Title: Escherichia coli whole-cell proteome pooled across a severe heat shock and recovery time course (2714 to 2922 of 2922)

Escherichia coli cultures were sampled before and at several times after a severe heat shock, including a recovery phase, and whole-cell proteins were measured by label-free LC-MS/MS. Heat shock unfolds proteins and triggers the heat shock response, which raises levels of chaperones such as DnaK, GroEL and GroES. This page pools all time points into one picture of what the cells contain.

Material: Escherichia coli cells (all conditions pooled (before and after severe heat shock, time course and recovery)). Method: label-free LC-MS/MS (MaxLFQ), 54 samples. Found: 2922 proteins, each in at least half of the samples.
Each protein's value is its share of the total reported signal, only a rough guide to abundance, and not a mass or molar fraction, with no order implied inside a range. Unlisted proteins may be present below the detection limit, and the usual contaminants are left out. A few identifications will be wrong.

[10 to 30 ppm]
• abpA – Anti-bacteriophage protein A [P52127]
• acrD – Probable aminoglycoside efflux pump [P24177]
• adiC – Arginine/agmatine antiporter [P60061]
• alsA – D-allose import ATP-binding protein AlsA [P32721]
• alsK – D-allose kinase [P32718]
• argC – N-acetyl-gamma-glutamyl-phosphate reductase [P11446]
• argI – Ornithine carbamoyltransferase subunit I [P04391]
• aroP – Aromatic amino acid transport protein AroP [P15993]
• bfd – Bacterioferritin-associated ferredoxin [P0AE56]
• caiA – Crotonobetainyl-CoA reductase [P60584]
• caiC – Crotonobetaine/carnitine--CoA ligase [P31552]
• chbR – HTH-type transcriptional regulator ChbR [P17410]
• cho – Excinuclease cho [P76213]
• chpB – Endoribonuclease toxin ChpB [P33647]
• chpS – Antitoxin ChpS [P08365]
• cobC – Adenosylcobalamin/alpha-ribazole phosphatase [P52086]
• cobS – Adenosylcobinamide-GDP ribazoletransferase [P36561]
• creB – Transcriptional regulatory protein CreB [P08368]
• csgF – Curli production assembly/transport component CsgF [P0AE98]
• csgG – Curli production assembly/transport component CsgG [P0AEA2]
• cyoC – Cytochrome bo(3) ubiquinol oxidase subunit 3 [P0ABJ3]
• cyoE – Protoheme IX farnesyltransferase [P0AEA5]
• dctR – HTH-type transcriptional regulator DctR [P37195]
• dgcT – Probable diguanylate cyclase DgcT [P75908]
• dgoA – 2-dehydro-3-deoxy-6-phosphogalactonate aldolase [Q6BF16]
• dgoK – 2-dehydro-3-deoxygalactonokinase [P31459]
• dppC – Dipeptide transport system permease protein DppC [P0AEG1]
• eutM – Bacterial microcompartment shell protein EutM [P0ABF4]
• fecC – Fe(3+) dicitrate transport system permease protein FecC [P15030]
• fhuB – Iron(3+)-hydroxamate import system permease protein FhuB [P06972]
• fixB – Protein FixB [P31574]
• flgD – Basal-body rod modification protein FlgD [P75936]
• flgG – Flagellar basal-body rod protein FlgG [P0ABX5]
• flgJ – Peptidoglycan hydrolase FlgJ [P75942]
• fliH – Flagellar assembly protein FliH [P31068]
• frlC – Fructoselysine 3-epimerase [P45541]
• fsaA – Fructose-6-phosphate aldolase 1 [P78055]
• gabP – Gamma-aminobutyric acid permease [P25527]
• ghxQ – Guanine/hypoxanthine permease GhxQ [Q46817]
• gltJ – Glutamate/aspartate import permease protein GltJ [P0AER3]
• gltK – Glutamate/aspartate import permease protein GltK [P0AER5]
• hcaR – Hca operon transcriptional activator HcaR [Q47141]
• hdeD – Protein HdeD [P0AET5]
• hemF – Oxygen-dependent coproporphyrinogen-III oxidase [P36553]
• hyaC – Probable Ni/Fe-hydrogenase 1 B-type cytochrome subunit [P0AAM1]
• iap – Alkaline phosphatase isozyme conversion protein [P10423]
• insG – Transposase InsG for insertion sequence element IS4 [P03835]
• kbaZ – D-tagatose-1,6-bisphosphate aldolase subunit KbaZ [P0C8K0]
• kdpC – Potassium-transporting ATPase KdpC subunit [P03961]
• kefB – Glutathione-regulated potassium-efflux system protein KefB [P45522]
• kefF – Glutathione-regulated potassium-efflux system ancillary protein KefF [P0A754]
• ltnD – L-threonate dehydrogenase [Q46888]
• mazE – Antitoxin MazE [P0AE72]
• mdfA – Multidrug transporter MdfA [P0AEY8]
• metR – HTH-type transcriptional regulator MetR [P0A9F9]
• mqsR – mRNA interferase toxin MqsR [Q46865]
• napH – Ferredoxin-type protein NapH [P33934]
• narV – Respiratory nitrate reductase 2 gamma chain [P0AF32]
• nhaA – Na(+)/H(+) antiporter NhaA [P13738]
• nikC – Nickel transport system permease protein NikC [P0AFA9]
• norV – Anaerobic nitric oxide reductase flavorubredoxin [Q46877]
• nrdG – Anaerobic ribonucleoside-triphosphate reductase-activating protein [P0A9N8]
• nudL – Uncharacterized Nudix hydrolase NudL [P43337]
• otnK – 3-oxo-tetronate kinase [Q46889]
• pdeB – Probable cyclic di-GMP phosphodiesterase PdeB [P77473]
• pdxY – Pyridoxal kinase PdxY [P77150]
• phnP – Phosphoribosyl 1,2-cyclic phosphate phosphodiesterase [P16692]
• pinQ – Serine recombinase PinQ [P77170]
• potG – Putrescine transport ATP-binding protein PotG [P31134]
• prpD – 2-methylcitrate dehydratase [P77243]
• prpR – Propionate catabolism operon regulatory protein [P77743]
• qseB – Transcriptional regulatory protein QseB [P52076]
• queD – 6-carboxy-5,6,7,8-tetrahydropterin synthase [P65870]
• racC – Protein RacC [P15033]
• recO – DNA repair protein RecO [P0A7H3]
• rfbX – Putative O-antigen transporter [P37746]
• rnlB – Antitoxin RnlB [P52130]
• sfsB – Sugar fermentation stimulation protein B [P0ACH1]
• sgcR – Putative sgc region transcriptional regulator [P39361]
• shiA – Shikimate transporter [P76350]
• sutR – HTH-type transcriptional regulator SutR [P77626]
• thiP – Thiamine transport system permease protein ThiP [P31549]
• ubiX – Flavin prenyltransferase UbiX [P0AG03]
• uhpB – Signal transduction histidine-protein kinase/phosphatase UhpB [P09835]
• uppP – Undecaprenyl-diphosphatase [P60932]
• xdhC – Putative xanthine dehydrogenase iron-sulfur-binding subunit XdhC [Q46801]
• xylG – Xylose import ATP-binding protein XylG [P37388]
• xylH – Xylose transport system permease protein XylH [P0AGI4]
• yadI – Putative phosphotransferase enzyme IIA component YadI [P36881]
• yafO – mRNA interferase toxin YafO [Q47157]
• yafS – Uncharacterized protein YafS [P75672]
• ybaT – Inner membrane transport protein YbaT [P77400]
• ybdF – Uncharacterized protein YbdF [P0AAT2]
• ybeQ – Sel1-repeat-containing protein YbeQ [P77234]
• ybiA – N-glycosidase YbiA [P30176]
• ybiJ – Uncharacterized protein YbiJ [P0AAX3]
• ybiR – Inner membrane protein YbiR [P75788]
• ycfL – Uncharacterized protein YcfL [P75946]
• ycgJ – Uncharacterized protein YcgJ [P76001]
• yciB – Inner membrane-spanning protein YciB [P0A710]
• yciX – Uncharacterized protein YciX [P58094]
• ydcA – Uncharacterized protein YdcA [P0ACW4]
• yddH – Uncharacterized protein YddH [P76121]
• ydeM – Anaerobic sulfatase-maturating enzyme homolog YdeM [P76134]
• ydiB – Quinate/shikimate dehydrogenase [P0A6D5]
• ydiO – Probable acyl-CoA dehydrogenase YdiO [P0A9U8]
• yeaR – Uncharacterized protein YeaR [P64488]
• yeeL – Putative uncharacterized protein YeeL [P76349]
• yejB – Inner membrane ABC transporter permease protein YejB [P0AFU0]
• yejE – Inner membrane ABC transporter permease protein YejE [P33915]
• yfbK – Uncharacterized protein YfbK [P76481]
• yfdQ – Uncharacterized protein YfdQ [P76513]
• yfeK – Uncharacterized protein YfeK [Q47702]
• yfiL – Uncharacterized protein YfiL [P11289]
• yfiR – Protein YfiR [P64548]
• yhaK – Pirin-like protein YhaK [P42624]
• yheU – UPF0270 protein YheU [P67624]
• yhfY – Uncharacterized protein YhfY [P45551]
• yhgE – Uncharacterized protein YhgE [P45804]
• yicI – Alpha-xylosidase [P31434]
• yidD – Putative membrane protein insertion efficiency factor [P0A8C8]
• yidF – Uncharacterized protein YidF [P31443]
• yidZ – HTH-type transcriptional regulator YidZ [P31463]
• yieL – Uncharacterized protein YieL [P31471]
• yjaA – Uncharacterized protein YjaA [P09162]
• yjdN – Protein YjdN [P16681]
• yjfN – Uncharacterized protein YjfN [P0AF82]
• yjiT – Protein YjiT [P39391]
• yjjP – Probable succinate transporter subunit YjjP [P0ADD5]
• yjjW – Putative glycyl-radical enzyme activating enzyme YjjW [P39409]
• ymjA – Uncharacterized protein YmjA [P0ACV8]
• ynbE – Outer membrane lipoprotein YnbE [P64448]
• yneG – Uncharacterized protein YneG [P76148]
• ynfU – Putative zinc-binding protein YnfU [P0DSF4]
• yqeC – Uncharacterized protein YqeC [Q46809]
• yqjA – Inner membrane protein YqjA [P0AA63]
• yraQ – UPF0718 protein YraQ [P45468]
• zraP – Signaling pathway modulator ZraP [P0AAA9]

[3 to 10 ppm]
• alx – Putative membrane-bound redox modulator Alx [P42601]
• arfB – Peptidyl-tRNA hydrolase ArfB [P40711]
• chbC – PTS system N,N'-diacetylchitobiose-specific EIIC component [P17334]
• cheB – Protein-glutamate methylesterase/protein-glutamine glutaminase [P07330]
• chiQ – Uncharacterized lipoprotein ChiQ [P75734]
• codB – Cytosine permease [P0AA82]
• cynS – Cyanate hydratase [P00816]
• ddpX – D-alanyl-D-alanine dipeptidase [P77790]
• dgcN – Diguanylate cyclase DgcN [P46139]
• flgN – Flagella synthesis protein FlgN [P43533]
• flhC – Flagellar transcriptional regulator FlhC [P0ABY7]
• fsaB – Fructose-6-phosphate aldolase 2 [P32669]
• hcaT – Probable 3-phenylpropionic acid transporter [Q47142]
• hcxA – Hydroxycarboxylate dehydrogenase A [P45579]
• hisQ – Histidine/lysine/arginine/ornithine transport system permease protein HisQ [P52094]
• hybF – Hydrogenase maturation factor HybF [P0A703]
• kdpA – Potassium-transporting ATPase potassium-binding subunit [P03959]
• livG – High-affinity branched-chain amino acid transport ATP-binding protein LivG [P0A9S7]
• mcrA – Type IV methyl-directed restriction enzyme EcoKMcrA [P24200]
• mdtJ – Spermidine export protein MdtJ [P69212]
• mdtM – Multidrug resistance protein MdtM [P39386]
• modC – Molybdenum import ATP-binding protein ModC [P09833]
• mtr – Tryptophan-specific transport protein [P0AAD2]
• nanS – Probable 9-O-acetyl-N-acetylneuraminic acid deacetylase [P39370]
• nrfD – Protein NrfD [P32709]
• otnI – 2-oxo-tetronate isomerase [Q46891]
• oxc – Oxalyl-CoA decarboxylase [P0AFI0]
• pinE – Serine recombinase PinE [P03014]
• rihC – Non-specific ribonucleoside hydrolase RihC [P22564]
• rspB – Starvation-sensing protein RspB [P38105]
• rtcA – RNA 3'-terminal phosphate cyclase [P46849]
• scpB – Methylmalonyl-CoA decarboxylase [P52045]
• sdhE – FAD assembly factor SdhE [P64559]
• sgbH – 3-keto-L-gulonate-6-phosphate decarboxylase SgbH [P37678]
• sgbU – Putative L-ribulose-5-phosphate 3-epimerase SgbU [P37679]
• sgcX – Putative aminopeptidase SgcX [P39366]
• tfaE – Prophage tail fiber assembly protein homolog TfaE [P09153]
• thpR – RNA 2',3'-cyclic phosphodiesterase [P37025]
• torS – Sensor protein TorS [P39453]
• trpGD – Bifunctional protein TrpGD [P00904]
• wzxE – Lipid III flippase [P0AAA7]
• yahB – Uncharacterized HTH-type transcriptional regulator YahB [P77700]
• ycaL – Metalloprotease YcaL [P43674]
• yccM – Putative electron transport protein YccM [P52636]
• ychO – Uncharacterized protein YchO [P39165]
• ydbJ – Uncharacterized protein YdbJ [P0ACW2]
• ydiP – Uncharacterized HTH-type transcriptional regulator YdiP [P77402]
• yeaW – Carnitine monooxygenase oxygenase subunit [P0ABR7]
• yeaX – Carnitine monooxygenase reductase subunit [P76254]
• yegT – Putative nucleoside transporter YegT [P76417]
• yehY – Glycine betaine uptake system permease protein YehY [P33361]
• yfeZ – Inner membrane protein YfeZ [P76538]
• yfjW – Uncharacterized protein YfjW [P52138]
• ygdQ – UPF0053 inner membrane protein YgdQ [P67127]
• yggC – Uncharacterized protein YggC [P11664]
• yhaL – Uncharacterized protein YhaL [P42625]
• yhjV – Inner membrane transport protein YhjV [P37660]
• yiaY – Probable alcohol dehydrogenase [P37686]
• yidL – Uncharacterized HTH-type transcriptional regulator YidL [P31449]
• yihF – Uncharacterized protein YihF [P32128]
• yihN – Inner membrane protein YihN [P32135]
• yiiF – Uncharacterized protein YiiF [P0AFU6]
• yjiE – HTH-type transcriptional regulator YjiE [P39376]
• yjiK – Uncharacterized protein YjiK [P39382]
• ymgA – Probable two-component-system connector protein YmgA [P75992]
• ymgG – UPF0757 protein YmgG [Q7DFV3]
• ynaI – Low conductance mechanosensitive channel YnaI [P0AEB5]
• yoaG – Protein YoaG [P64496]
• ypdE – Aminopeptidase YpdE [P77585]
• zraS – Sensor histidine kinase ZraS [P14377]

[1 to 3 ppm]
• ynfM – Inner membrane transport protein YnfM [P43531]